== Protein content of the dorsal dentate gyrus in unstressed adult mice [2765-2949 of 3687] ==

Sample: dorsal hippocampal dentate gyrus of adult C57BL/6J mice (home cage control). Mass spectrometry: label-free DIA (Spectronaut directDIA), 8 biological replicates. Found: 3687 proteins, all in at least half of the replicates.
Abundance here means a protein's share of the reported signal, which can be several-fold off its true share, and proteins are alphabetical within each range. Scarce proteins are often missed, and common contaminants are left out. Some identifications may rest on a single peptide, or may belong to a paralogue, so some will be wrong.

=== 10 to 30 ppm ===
  Abcd3 (ATP-binding cassette sub-family D member 3)
  Ablim3 (Actin-binding LIM protein 3)
  Acot2 (Acyl-coenzyme A thioesterase 2, mitochondrial)
  Acsl4 (Long-chain-fatty-acid--CoA ligase 4)
  Acyp2 (Acylphosphatase-2)
  Ado (2-aminoethanethiol dioxygenase)
  Ago1 (Protein argonaute-1)
  Akt1 (RAC-alpha serine/threonine-protein kinase)
  Amer2 (APC membrane recruitment protein 2)
  Ankfy1 (Rabankyrin-5)
  Ankmy2 (Ankyrin repeat and MYND domain-containing protein 2)
  Appl2 (DCC-interacting protein 13-beta)
  Arhgap21 (Rho GTPase-activating protein 21)
  Arhgap5 (Rho GTPase-activating protein 5)
  Arl2 (ADP-ribosylation factor-like protein 2)
  Atg5 (Autophagy protein 5)
  Atp13a1 (Endoplasmic reticulum transmembrane helix translocase)
  Atrn (Attractin)
  Bcl11b (B-cell lymphoma/leukemia 11B)
  Birc6 (Dual E2 ubiquitin-conjugating enzyme/E3 ubiquitin-protein ligase BIRC6)
  C1qtnf4 (Complement C1q tumor necrosis factor-related protein 4)
  Camsap2 (Calmodulin-regulated spectrin-associated protein 2)
  Cars2 (Probable cysteine--tRNA ligase, mitochondrial)
  Cbarp (Voltage-dependent calcium channel beta subunit-associated regulatory protein)
  Ccdc127 (Coiled-coil domain-containing protein 127)
  Cdc42ep4 (Cdc42 effector protein 4)
  Cdk17 (Cyclin-dependent kinase 17)
  Cdv3 (Protein CDV3)
  Chid1 (Chitinase domain-containing protein 1)
  Chtop (Chromatin target of PRMT1 protein)
  Clic4 (Chloride intracellular channel protein 4)
  Clmn (Calmin)
  Cnnm2 (Metal transporter CNNM2)
  Cnot9 (CCR4-NOT transcription complex subunit 9)
  Crtac1 (Cartilage acidic protein 1)
  Ctps2 (CTP synthase 2)
  Cyp51a1 (Lanosterol 14-alpha demethylase)
  Daam2 (Disheveled-associated activator of morphogenesis 2)
  Dcakd (Dephospho-CoA kinase domain-containing protein)
  Ddhd2 (Triacylglycerol hydrolase DDHD2)
  Ddi2 (Protein DDI1 homolog 2)
  Dhdh (Trans-1,2-dihydrobenzene-1,2-diol dehydrogenase)
  Dis3l2 (DIS3-like exonuclease 2)
  Dkc1 (H/ACA ribonucleoprotein complex subunit DKC1)
  Dnal1 (Dynein axonemal light chain 1)
  Dner (Delta and Notch-like epidermal growth factor-related receptor)
  Dock3 (Dedicator of cytokinesis protein 3)
  Dock9 (Dedicator of cytokinesis protein 9)
  Dst (Dystonin)
  Edc4 (Enhancer of mRNA-decapping protein 4)
  Eif2b2 (Translation initiation factor eIF2B subunit beta)
  Eif2b4 (Translation initiation factor eIF2B subunit delta)
  Eif2b5 (Translation initiation factor eIF2B subunit epsilon)
  Eif3g (Eukaryotic translation initiation factor 3 subunit G)
  Elmod1 (ELMO domain-containing protein 1)
  Elp2 (Elongator complex protein 2)
  Emc3 (ER membrane protein complex subunit 3)
  Enpp6 (Glycerophosphocholine cholinephosphodiesterase ENPP6)
  Fam114a2 (Protein FAM114A2)
  Fam171b (Protein FAM171B)
  Fam241b (Protein FAM241B)
  Fam91a1 (Protein FAM91A1)
  Fam98a (Protein FAM98A)
  Fbxo21 (F-box only protein 21)
  Fdps (Farnesyl pyrophosphate synthase)
  Fgf12 (Fibroblast growth factor 12)
  Fgg (Fibrinogen gamma chain)
  Fmnl2 (Formin-like protein 2)
  Fnbp1 (Formin-binding protein 1)
  Fsd1l (FSD1-like protein)
  Fyttd1 (UAP56-interacting factor)
  Gatad2b (Transcriptional repressor p66-beta)
  Get4 (Golgi to ER traffic protein 4 homolog)
  Gid8 (Glucose-induced degradation protein 8 homolog)
  Gnb4 (Guanine nucleotide-binding protein subunit beta-4)
  Hddc2 (5'-deoxynucleotidase HDDC2)
  Hspa13 (Heat shock 70 kDa protein 13)
  Igbp1 (Immunoglobulin-binding protein 1)
  Ipo11 (Importin-11)
  Itsn2 (Intersectin-2)
  Kif3b (Kinesin-like protein KIF3B)
  Kpna4 (Importin subunit alpha-3)
  Lamb2 (Laminin subunit beta-2)
  Lamtor3 (Ragulator complex protein LAMTOR3)
  Lmtk3 (Serine/threonine-protein kinase LMTK3)
  Lrrc40 (Leucine-rich repeat-containing protein 40)
  Lysmd2 (LysM and putative peptidoglycan-binding domain-containing protein 2)
  Map2k7 (Dual specificity mitogen-activated protein kinase kinase 7)
  Mcat (Malonyl-CoA-acyl carrier protein transacylase, mitochondrial)
  Metap1 (Methionine aminopeptidase 1)
  Minpp1 (Multiple inositol polyphosphate phosphatase 1)
  Mlst8 (Target of rapamycin complex subunit LST8)
  Mrpl16 (Large ribosomal subunit protein uL16m)
  Mrpl22 (Large ribosomal subunit protein uL22m)
  Mrps17 (Small ribosomal subunit protein uS17m)
  Mrps18b (Small ribosomal subunit protein mS40)
  Mrps2 (Small ribosomal subunit protein uS2m)
  Mrps22 (Small ribosomal subunit protein mS22)
  Mrps7 (Small ribosomal subunit protein uS7m)
  Mrps9 (Small ribosomal subunit protein uS9m)
  Msra (Mitochondrial peptide methionine sulfoxide reductase)
  Nrdc (Nardilysin)
  Nrp1 (Neuropilin-1)
  Nsdhl (Sterol-4-alpha-carboxylate 3-dehydrogenase, decarboxylating)
  Nudcd2 (NudC domain-containing protein 2)
  Nup54 (Nuclear pore complex protein Nup54)
  Osbpl8 (Oxysterol-binding protein-related protein 8)
  Pak5 (Serine/threonine-protein kinase PAK 5)
  Parp1 (Poly [ADP-ribose] polymerase 1)
  Pbdc1 (Protein PBDC1)
  Pcsk2 (Neuroendocrine convertase 2)
  Pfkfb2 (6-phosphofructo-2-kinase/fructose-2,6-bisphosphatase 2)
  Phaf1 (Phagosome assembly factor 1)
  Phospho1 (Phosphoethanolamine/phosphocholine phosphatase)
  Pigk (GPI-anchor transamidase)
  Ppp1r11 (E3 ubiquitin-protein ligase PPP1R11)
  Prex1 (Phosphatidylinositol 3,4,5-trisphosphate-dependent Rac exchanger 1 protein)
  Prkab2 (5'-AMP-activated protein kinase subunit beta-2)
  Ptges2 (Prostaglandin E synthase 2)
  Ptp4a2 (Protein tyrosine phosphatase type IVA 2)
  Q8C3W1 (Uncharacterized protein C1orf198 homolog)
  Q9D9H8 (Mitochondrial protein C2orf69 homolog)
  Qki (KH domain-containing RNA-binding protein QKI)
  Rab2b (Ras-related protein Rab-2B)
  Rab9b (Ras-related protein Rab-9B)
  Rad23a (UV excision repair protein RAD23 homolog A)
  Ralgapa1 (Ral GTPase-activating protein subunit alpha-1)
  Ralgapb (Ral GTPase-activating protein subunit beta)
  Rap2c (Ras-related protein Rap-2c)
  Rbfox1 (RNA binding protein fox-1 homolog 1)
  Rbfox3 (RNA binding protein fox-1 homolog 3)
  Retreg2 (Reticulophagy regulator 2)
  Rgs12 (Regulator of G-protein signaling 12)
  Rhot2 (Mitochondrial Rho GTPase 2)
  Rlbp1 (Retinaldehyde-binding protein 1)
  RO60 (RNA-binding protein Ro60)
  Rp2 (Protein XRP2)
  Rps27a (Ubiquitin-ribosomal protein eS31 fusion protein)
  Rtn4rl2 (Reticulon-4 receptor-like 2)
  Selenoo (Protein adenylyltransferase SelO, mitochondrial)
  Sestd1 (SEC14 domain and spectrin repeat-containing protein 1)
  Sf3b4 (Splicing factor 3B subunit 4)
  Shisa9 (Protein shisa-9)
  Sirt5 (NAD-dependent protein deacylase sirtuin-5, mitochondrial)
  Slc30a9 (Proton-coupled zinc antiporter SLC30A9, mitochondrial)
  Slc4a7 (Sodium bicarbonate cotransporter 3)
  Smarcc2 (SWI/SNF complex subunit SMARCC2)
  Snx30 (Sorting nexin-30)
  Sorcs2 (VPS10 domain-containing receptor SorCS2)
  Spag9 (C-Jun-amino-terminal kinase-interacting protein 4)
  Sphkap (A-kinase anchor protein SPHKAP)
  Spock1 (Testican-1)
  Sqstm1 (Sequestosome-1)
  Srprb (Signal recognition particle receptor subunit beta)
  Srrt (Serrate RNA effector molecule homolog)
  Ssrp1 (FACT complex subunit SSRP1)
  Stxbp3 (Syntaxin-binding protein 3)
  Synrg (Synergin gamma)
  Taco1 (Translational activator of cytochrome c oxidase 1)
  Tagln (Transgelin)
  Tanc2 (Protein TANC2)
  Taok1 (Serine/threonine-protein kinase TAO1)
  Tbc1d17 (TBC1 domain family member 17)
  Thoc6 (THO complex subunit 6 homolog)
  Thumpd1 (THUMP domain-containing protein 1)
  Tmem121b (Transmembrane protein 121B)
  Tnik (Traf2 and NCK-interacting protein kinase)
  Tnpo1 (Transportin-1)
  Tnpo3 (Transportin-3)
  Tpm4 (Tropomyosin alpha-4 chain)
  Tpr (Nucleoprotein TPR)
  Tprkb (EKC/KEOPS complex subunit Tprkb)
  Trappc2 (Trafficking protein particle complex subunit 2)
  Ttc19 (Tetratricopeptide repeat protein 19, mitochondrial)
  Ttyh3 (Protein tweety homolog 3)
  Ube2h (Ubiquitin-conjugating enzyme E2 H)
  Ube4b (Ubiquitin conjugation factor E4 B)
  Washc5 (WASH complex subunit 5)
  Wbp11 (WW domain-binding protein 11)
  Wdr26 (WD repeat-containing protein 26)
  Yif1b (Protein YIF1B)
  Zbtb18 (Zinc finger and BTB domain-containing protein 18)
  Zer1 (Protein zer-1 homolog)
  Zfand2b (AN1-type zinc finger protein 2B)
  Zfyve1 (Zinc finger FYVE domain-containing protein 1)